SAUSA300_0226 (enoyl-CoA hydratase), Staphylococcus aureus

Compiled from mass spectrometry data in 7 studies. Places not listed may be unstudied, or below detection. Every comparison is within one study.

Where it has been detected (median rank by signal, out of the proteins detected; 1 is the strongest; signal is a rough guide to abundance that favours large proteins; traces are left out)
  cultured cells [no. 910 of 1500 (3 studies, 280 to 1300)]

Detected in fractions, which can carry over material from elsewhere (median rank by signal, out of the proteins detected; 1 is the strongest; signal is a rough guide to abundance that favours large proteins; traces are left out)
  cultured cells, cell surface [no. 160 of 560 (1 study)]

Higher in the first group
  Staphylococcus aureus USA300 JE2 transposon mutants grown overnight in Todd Hewitt broth | Stk1 (pknB) disruption vs control sdrE disruption | 1.8x (n=4)
  Staphylococcus aureus USA300 Lac (JE2) cells | 6 µM L15 (5 h) vs DMSO | 6.3x (n=4)
  cells of Staphylococcus aureus USA300 LAC grown in TSB | 6 h vs 3 h of growth | 23x (n=4)
  cells of Staphylococcus aureus USA300 LAC grown in TSB | 16 h vs 3 h of growth | 100x (n=4)
  Staphylococcus aureus USA300 JE2 cultures in BHI broth | cefazolin (16 µg/mL) vs untreated | quantified only in cefazolin (n=3)
  Staphylococcus aureus JE2 (MRSA) cultures grown on agar | growth on bovine serum vs growth on BHI | 38x (n=5)
  Staphylococcus aureus JE2 (MRSA) cultures grown on agar | growth in milk vs growth on BHI | 140x (n=5)
  Staphylococcus aureus JE2 (MRSA) cultures grown on agar | growth in milk vs growth on bovine serum | 3.9x (n=5)

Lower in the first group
  Staphylococcus aureus USA300 LAC wild-type cells grown in TSB | 500 µM 2,2-dipyridyl (6 h) vs untreated | 11x (n=3)